**KDM3B, Lysine-specific demethylase in Sus scrofa**

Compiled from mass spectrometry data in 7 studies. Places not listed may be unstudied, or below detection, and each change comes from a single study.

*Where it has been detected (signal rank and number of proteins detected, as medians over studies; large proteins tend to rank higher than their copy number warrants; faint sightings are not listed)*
• longissimus dorsi muscle; rank 1200 of 5100 (1 study)
• granulosa cells; rank 1100 of 3700 (2 studies, 670 to 1600)
• pancreatic ductal organoids; rank 3300 of 8300 (1 study)
• ileum; rank 2100 of 3300 (1 study)
• lung; rank 3000 of 6100 (1 study)
• anterior pituitary cells; rank 3500 of 6400 (1 study)

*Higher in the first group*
• longissimus dorsi muscle of small-body Lijiang pigs | 6 months vs 0 months old, small-body Lijiang pigs | 1.6× (n=3)